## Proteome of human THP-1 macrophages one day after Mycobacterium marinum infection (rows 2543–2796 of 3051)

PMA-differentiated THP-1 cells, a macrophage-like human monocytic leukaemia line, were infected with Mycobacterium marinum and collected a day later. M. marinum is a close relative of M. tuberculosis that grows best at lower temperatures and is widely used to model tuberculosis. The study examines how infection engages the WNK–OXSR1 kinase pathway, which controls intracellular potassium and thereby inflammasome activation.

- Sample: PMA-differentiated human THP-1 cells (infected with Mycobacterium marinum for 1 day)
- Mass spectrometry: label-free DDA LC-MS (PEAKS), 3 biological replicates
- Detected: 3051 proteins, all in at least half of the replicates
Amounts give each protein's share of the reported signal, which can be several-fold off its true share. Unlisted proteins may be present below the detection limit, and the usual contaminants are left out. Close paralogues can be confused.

ADRM1: 5.3 ppm; SF3B6: 5.3 ppm; PEX3: 5.3 ppm; MRPS18A: 5.3 ppm; LAPTM5: 5.2 ppm; PEDS1: 5.2 ppm; PGM3: 5.2 ppm; CIAO2A: 5.2 ppm; SMARCC2: 5.2 ppm; PSEN1: 5.2 ppm; FAM91A1: 5.2 ppm; NIPSNAP3A: 5.2 ppm; GATAD2A: 5.1 ppm; NCF1: 5.1 ppm; CSNK1A1: 5.1 ppm; THUMPD1: 5.1 ppm; PRCP: 5.1 ppm; UBE2Q1: 5.1 ppm; INTS3: 5.1 ppm; CPT1A: 5.1 ppm; CARD19: 5.1 ppm; HGH1: 5.1 ppm; CRELD2: 5 ppm; SEC24A: 5 ppm; VPS28: 5 ppm; SMARCA2: 5 ppm.
DNAAF5: 5 ppm; SSH3: 5 ppm; USP19: 5 ppm; IDH3B: 5 ppm; SMC4: 4.9 ppm; EMC3: 4.9 ppm; HTT: 4.9 ppm; RMDN3: 4.9 ppm; RRP15: 4.9 ppm; NUP107: 4.9 ppm; MRPL13: 4.9 ppm; NHLRC2: 4.9 ppm; PES1: 4.9 ppm; BAG1: 4.9 ppm; ALG1: 4.9 ppm; BRK1: 4.9 ppm; NDUFAF4: 4.9 ppm; PIK3AP1: 4.8 ppm; STX11: 4.8 ppm; RPA1: 4.8 ppm; GK3: 4.8 ppm; GK: 4.8 ppm; TRMT1: 4.8 ppm; AGK: 4.8 ppm; LAS1L: 4.8 ppm; MYH14: 4.8 ppm.
MMAB: 4.8 ppm; CUL5: 4.8 ppm; MRPS9: 4.8 ppm; HMGN3: 4.7 ppm; BAK1: 4.7 ppm; TRPV2: 4.7 ppm; FLYWCH2: 4.7 ppm; KRAS: 4.7 ppm; NELFA: 4.7 ppm; MRPL17: 4.7 ppm; PRCC: 4.7 ppm; TRADD: 4.7 ppm; PDP1: 4.7 ppm; TMEM209: 4.6 ppm; CDK5: 4.6 ppm; ACTC1: 4.6 ppm; SGPL1: 4.6 ppm; TBC1D1: 4.6 ppm; WDR18: 4.6 ppm; NPTN: 4.6 ppm; RBM42: 4.6 ppm; CRNKL1: 4.5 ppm; COQ8A: 4.5 ppm; GCDH: 4.5 ppm; NUP58: 4.5 ppm; AGL: 4.5 ppm.
NOSIP: 4.5 ppm; RWDD1: 4.5 ppm; PLBD2: 4.5 ppm; COPS7A: 4.5 ppm; FN3KRP: 4.5 ppm; STRN: 4.5 ppm; RRAGA: 4.5 ppm; TTYH3: 4.5 ppm; UBE2R2: 4.4 ppm; CRTC2: 4.4 ppm; MRPL9: 4.4 ppm; NCDN: 4.4 ppm; ELOA: 4.4 ppm; CUL4A: 4.4 ppm; NCBP3: 4.4 ppm; FDFT1: 4.4 ppm; ARFGAP3: 4.4 ppm; MRPS22: 4.4 ppm; GRN: 4.4 ppm; SIPA1: 4.3 ppm; CCDC6: 4.3 ppm; DDX60L: 4.3 ppm; ZFP36L2: 4.3 ppm; IBA57: 4.3 ppm; PDXP: 4.3 ppm; SEPHS2: 4.3 ppm.
SRC: 4.3 ppm; RAB27A: 4.2 ppm; LIG3: 4.2 ppm; YY1: 4.2 ppm; VIPAS39: 4.2 ppm; NES: 4.2 ppm; PXN: 4.2 ppm; HSPA4L: 4.1 ppm; SP3: 4.1 ppm; MAIP1: 4.1 ppm; NUDT9: 4.1 ppm; POLR2I: 4.1 ppm; KRI1: 4.1 ppm; BCKDHA: 4.1 ppm; MRPS28: 4.1 ppm; ISOC1: 4.1 ppm; HCCS: 4 ppm; DDX18: 4 ppm; GALNT2: 4 ppm; NCEH1: 4 ppm; THOC1: 4 ppm; EPHX4: 4 ppm; PNKP: 4 ppm; TSPO: 4 ppm; TUBA4A: 4 ppm; ARID3A: 3.9 ppm.
ACADSB: 3.9 ppm; CNTNAP3B: 3.9 ppm; MRPL38: 3.9 ppm; NCOA7: 3.9 ppm; PARP4: 3.9 ppm; LRCH1: 3.9 ppm; FXR2: 3.9 ppm; SNX4: 3.9 ppm; F11R: 3.9 ppm; TRAPPC8: 3.8 ppm; POLR2E: 3.8 ppm; SLFN5: 3.8 ppm; TXNDC9: 3.8 ppm; MAZ: 3.7 ppm; MTOR: 3.7 ppm; GGT3P: 3.7 ppm; GGT1: 3.7 ppm; FLAD1: 3.7 ppm; PPP2R1B: 3.7 ppm; ZC3H18: 3.7 ppm; UAP1L1: 3.7 ppm; PITPNA: 3.7 ppm; ASCC2: 3.7 ppm; TAF10: 3.7 ppm; TIA1: 3.7 ppm; DFFA: 3.7 ppm.
AGA: 3.7 ppm; FBXO6: 3.6 ppm; ARL3: 3.6 ppm; ACTBL2: 3.6 ppm; MEPCE: 3.6 ppm; AQR: 3.6 ppm; SAP30BP: 3.6 ppm; ABCB10: 3.6 ppm; RALBP1: 3.6 ppm; MMUT: 3.6 ppm; ASF1A: 3.6 ppm; HAX1: 3.6 ppm; MAPKAPK2: 3.6 ppm; RPL26L1: 3.5 ppm; ZNF787: 3.5 ppm; NCKIPSD: 3.5 ppm; PYCR1: 3.5 ppm; WDR12: 3.5 ppm; CNOT9: 3.5 ppm; FBP1: 3.5 ppm; FNDC3B: 3.5 ppm; SRR: 3.5 ppm; UBXN6: 3.5 ppm; NISCH: 3.5 ppm; IL1B: 3.5 ppm; ACOT13: 3.5 ppm.
ILVBL: 3.4 ppm; STAG2: 3.4 ppm; MRPS6: 3.4 ppm; ARMC6: 3.4 ppm; GCLM: 3.4 ppm; MRPL24: 3.4 ppm; ACAA2: 3.4 ppm; CC2D1B: 3.4 ppm; PI4K2B: 3.4 ppm; EML2: 3.4 ppm; ADI1: 3.3 ppm; NELFCD: 3.3 ppm; LARP7: 3.3 ppm; EMC8: 3.3 ppm; BOD1L1: 3.3 ppm; GATD1: 3.3 ppm; MRPS23: 3.3 ppm; COQ6: 3.3 ppm; PUS1: 3.3 ppm; CDK12: 3.3 ppm; RBCK1: 3.3 ppm; PEX16: 3.2 ppm; TTC38: 3.2 ppm; FBXO7: 3.2 ppm; AAAS: 3.2 ppm; PUM3: 3.2 ppm.
CARD16: 3.2 ppm; PGM1: 3.2 ppm; PCCB: 3.1 ppm; DNMT1: 3.1 ppm; IRF2BPL: 3.1 ppm; DHCR7: 3.1 ppm; LCLAT1: 3.1 ppm; EIF4E2: 3.1 ppm; ITGA4: 3.1 ppm; SLC2A5: 3.1 ppm; RNASEL: 3.1 ppm; TUBGCP2: 3.1 ppm; UTP3: 3.1 ppm; TMX4: 3.1 ppm; PUDP: 3.1 ppm; GPHN: 3 ppm; UBR5: 3 ppm; DGLUCY: 3 ppm; TBC1D15: 3 ppm; RAB32: 3 ppm; FECH: 3 ppm; ATXN2: 3 ppm; GABPA: 3 ppm; CD74: 3 ppm; PSMD5: 3 ppm; PSME4: 3 ppm.
RDH11: 2.9 ppm; VPS33A: 2.9 ppm; ELP1: 2.9 ppm; SPNS1: 2.9 ppm; PLIN2: 2.9 ppm; NEMF: 2.9 ppm; PAPOLA: 2.9 ppm; GSK3B: 2.9 ppm; TRIM33: 2.9 ppm; RNMT: 2.9 ppm; PHAX: 2.9 ppm; NFYC: 2.9 ppm; AMPD3: 2.8 ppm; TREM2: 2.8 ppm; CLIP1: 2.8 ppm; SEC62: 2.8 ppm; ANO6: 2.8 ppm; PPP3R1: 2.8 ppm; SHOC2: 2.8 ppm; POGZ: 2.8 ppm.